HDAC1-Flag interactome in mouse embryonic stem cells lacking endogenous HDAC1/2

HDAC1 and its close relative HDAC2 remove acetyl groups from histone lysines. They work as the catalytic and structural core of several multiprotein corepressor complexes, including SIN3, NuRD, CoREST, MiDAC, MIER and RERE. Mouse embryonic stem cells with floxed Hdac1 and Hdac2 were treated with 4-hydroxytamoxifen to delete both endogenous genes, and the cells were rescued with Flag-tagged wild-type HDAC1. Anti-Flag pull-downs from these cells are compared with pull-downs from deleted cells carrying no Flag-tagged HDAC1.

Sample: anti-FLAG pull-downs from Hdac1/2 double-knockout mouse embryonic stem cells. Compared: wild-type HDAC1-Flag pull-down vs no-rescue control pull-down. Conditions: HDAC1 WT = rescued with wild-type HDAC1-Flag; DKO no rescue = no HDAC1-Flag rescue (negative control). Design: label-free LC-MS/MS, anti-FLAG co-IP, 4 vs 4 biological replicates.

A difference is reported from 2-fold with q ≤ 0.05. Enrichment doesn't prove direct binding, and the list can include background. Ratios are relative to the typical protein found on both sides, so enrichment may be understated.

Of 344 proteins compared, 88 were enriched.

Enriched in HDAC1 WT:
Rbbp4 (Histone-binding protein RBBP4): 1600×; Mta2 (Metastasis-associated protein MTA2): 1400×; Trim28 (Transcription intermediary factor 1-beta): 11×; Myo6 (Unconventional myosin-VI): 8.4×; Cbx3 (Chromobox protein homolog 3): 5.9×; Parp1 (Poly [ADP-ribose] polymerase 1): 5.5×; Myo1c (Unconventional myosin-Ic): 4.7×; Hspa8 (Heat shock cognate 71 kDa protein): 3.8×; Csnk2a1 (Casein kinase II subunit alpha): 3.4×; Kpna2 (Importin subunit alpha-1): 3.3×; Morf4l1 (Mortality factor 4-like protein 1): 3.2×; H4c1 (Histone H4): 3.2×; Nfatc2ip (NFATC2-interacting protein): 3×; Actg1 (Actin, cytoplasmic 2): 3×.
Tubb4b/Tubb4a (Tubulin beta-4B chain): 2.9×; Tuba1b/Tuba1a/Tuba3a/… (Tubulin alpha-1B chain): 2.9×; Myh9 (Myosin-9): 2.6×; Rpl12 (Large ribosomal subunit protein uL11): 2.6×; Myh10 (Myosin-10): 2.6×; Myl6 (Myosin light polypeptide 6): 2.5×; Rplp0 (Large ribosomal subunit protein uL10): 2.3×; Rpl5 (Large ribosomal subunit protein uL18): 2.3×; Rpl4 (Large ribosomal subunit protein uL4): 2.3×; Rpl7a (Large ribosomal subunit protein eL8): 2.2×; Epb41l5 (Band 4.1-like protein 5): 2.1×; Ran (GTP-binding nuclear protein Ran): 2×.

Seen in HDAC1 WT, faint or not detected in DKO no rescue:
Chd4 (DNA helicase): 4/4 replicates; Hdac1 (Histone deacetylase 1): 4/4 replicates; Kdm1a (Lysine-specific histone demethylase 1A): 4/4 replicates; Sin3a (Paired amphipathic helix protein Sin3a): 4/4 replicates; Sall4 (Sal-like protein 4): 4/4 replicates; Gatad2a (Transcriptional repressor p66 alpha): 4/4 replicates; Gatad2b (Transcriptional repressor p66-beta): 4/4 replicates; Mbd3 (Methyl-CpG-binding domain protein 3): 4/4 replicates; Mta3 (Metastasis-associated protein MTA3): 4/4 replicates; Rcor2 (REST corepressor 2): 4/4 replicates.
Zmym2 (Zinc finger MYM-type protein 2): 4/4 replicates; Mta1 (Metastasis-associated protein MTA1): 4/4 replicates; Rbbp7 (Histone-binding protein RBBP7): 4/4 replicates; Rcor1 (REST corepressor 1): 4/4 replicates; Hdac2 (Histone deacetylase 2): 4/4 replicates; Sap130 (Histone deacetylase complex subunit SAP130): 4/4 replicates; Zfp217 (Zinc finger protein 217): 4/4 replicates; Gse1 (Genetic suppressor element 1): 4/4 replicates; Mideas (Mitotic deacetylase-associated SANT domain protein): 4/4 replicates; Cdk2ap1 (Cyclin-dependent kinase 2-associated protein 1): 4/4 replicates.
Znf516 (Zinc finger protein 516): 4/4 replicates; Wdr5 (WD repeat-containing protein 5): 4/4 replicates; Cct8 (T-complex protein 1 subunit theta): 4/4 replicates; Suds3 (Sin3 histone deacetylase corepressor complex component SDS3): 4/4 replicates; Sall1 (Sal-like protein 1): 4/4 replicates; Tcp1 (T-complex protein 1 subunit alpha): 4/4 replicates; Cct6a (T-complex protein 1 subunit zeta): 4/4 replicates; Cct2 (T-complex protein 1 subunit beta): 4/4 replicates; Emsy (BRCA2-interacting transcriptional repressor EMSY): 4/4 replicates; Sap30 (Histone deacetylase complex subunit SAP30): 4/4 replicates.
Znf219 (Zinc finger protein 219): 4/4 replicates; Mbd2 (Methyl-CpG-binding domain protein 2): 4/4 replicates; Phf21a (PHD finger protein 21A): 4/4 replicates; Phf12 (PHD finger protein 12): 4/4 replicates; Ctbp2 (C-terminal-binding protein 2): 4/4 replicates; Cct7 (T-complex protein 1 subunit eta): 4/4 replicates; Hmg20b (SWI/SNF-related matrix-associated actin-dependent regulator of chromatin subfamily E member 1-related): 4/4 replicates; Zmym3 (Zinc finger MYM-type protein 3): 4/4 replicates; Sinhcaf (SIN3-HDAC complex-associated factor): 4/4 replicates; Arid4b (AT-rich interactive domain-containing protein 4B): 4/4 replicates.
Sin3b (Paired amphipathic helix protein Sin3b): 4/4 replicates; Rere (Arginine-glutamic acid dipeptide repeats protein): 4/4 replicates; Znf462 (Zinc finger protein 462): 4/4 replicates; Mier1 (Mesoderm induction early response protein 1): 4/4 replicates; Rpl6 (Large ribosomal subunit protein eL6): 4/4 replicates; Znf423 (Zinc finger protein 423): 4/4 replicates; Cct5 (T-complex protein 1 subunit epsilon): 4/4 replicates; Brms1l (Breast cancer metastasis-suppressor 1-like protein): 4/4 replicates; Hmg20a (High mobility group protein 20A): 4/4 replicates; Mier3 (Mesoderm induction early response protein 3): 4/4 replicates.
Ssbp1 (Single-stranded DNA-binding protein, mitochondrial): 4/4 replicates; Cltc (Clathrin heavy chain 1): 4/4 replicates; Znf296 (Zinc finger protein 296): 4/4 replicates; Rpl13a (Large ribosomal subunit protein uL13): 4/4 replicates; Kpna4 (Importin subunit alpha-3): 4/4 replicates; Kdm5a (Lysine-specific demethylase 5A): 4/4 replicates; Arid4a (AT-rich interactive domain-containing protein 4A): 4/4 replicates; Kpna3 (Importin subunit alpha-4): 4/4 replicates; Bahcc1 (BAH and coiled-coil domain-containing protein 1): 4/4 replicates; Nacc1 (Nucleus accumbens-associated protein 1): 4/4 replicates.
Ehmt1 (Histone-lysine N-methyltransferase EHMT1): 4/4 replicates; Trerf1 (Transcriptional-regulating factor 1): 4/4 replicates.

Core subunits of NuRD (MTA1/2/3, CHD4, GATAD2A/B, MBD3, RBBP4/7), CoREST (KDM1A, RCOR2, ZMYM2) and SIN3 (SIN3A) dominate the enriched set, as does the stem-cell NuRD partner SALL4. The very large folds and the 'only in test' entries reflect proteins barely detected in the control pull-down. Actin, myosins, tubulins and ribosomal proteins are frequent bead background in such experiments, so their enrichment is weaker evidence of genuine HDAC1 binding.